GHITM Growth hormone inducible transmembrane protein, Chlorocebus sabaeus

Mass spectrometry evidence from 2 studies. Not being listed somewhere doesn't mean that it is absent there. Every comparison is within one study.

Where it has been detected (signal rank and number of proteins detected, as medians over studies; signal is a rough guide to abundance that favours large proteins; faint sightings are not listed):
  COS-7 cells [#920 of 7900 (1 study)]
  Vero E6 cells [#3500 of 6100 (1 study)]
  Vero E6 cells (Chlorocebus sabaeus with Severe acute respiratory syndrome coronavirus 2) [#4300 of 6100 (1 study)]

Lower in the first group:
  SARS-CoV-2 infection (24 h) vs mock [Vero E6 African green monkey kidney cells]: 1.4-fold (n=3)